Title: Elongation factor 1-beta (CTHT_0047780) in Chaetomium thermophilum

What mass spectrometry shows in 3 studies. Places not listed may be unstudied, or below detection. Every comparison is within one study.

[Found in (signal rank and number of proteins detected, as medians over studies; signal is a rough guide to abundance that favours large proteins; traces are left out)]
* cultured cells | #20 of 5000 (1 study)
* mycelium | #830 of 3700 (1 study)

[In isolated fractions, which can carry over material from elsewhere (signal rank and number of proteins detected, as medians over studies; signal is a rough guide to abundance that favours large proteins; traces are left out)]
* cultured cells, high-molecular-weight SEC fractions | #15 of 3000 (1 study)